**Chlamydomonas reinhardtii CHLRE_10g430501v5 PB1 domain-containing protein**

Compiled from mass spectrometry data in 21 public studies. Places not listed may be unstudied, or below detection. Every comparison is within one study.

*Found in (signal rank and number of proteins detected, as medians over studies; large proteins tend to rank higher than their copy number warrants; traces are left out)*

* cultured cells — rank 420 of 2600 (19 studies, middle half 320 to 500)

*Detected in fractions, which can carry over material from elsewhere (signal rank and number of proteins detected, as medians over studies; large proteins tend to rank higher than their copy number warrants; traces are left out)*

* cultured cells, membranes — rank 52 of 1800 (1 study)
* cultured cells, thylakoids — rank 320 of 2200 (1 study)

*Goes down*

* very low CO2 (24 h) vs high CO2, in CP12 deletion mutant [Chlamydomonas reinhardtii CC-4349 cells grown photoautotrophically]: 1.6-fold (n=6)

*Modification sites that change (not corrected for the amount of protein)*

* S8 phosphorylation (CHLRE_10g430501v5): PetD ΔN vs wild type [Chlamydomonas reinhardtii cells]: 1.6-fold higher (n=4)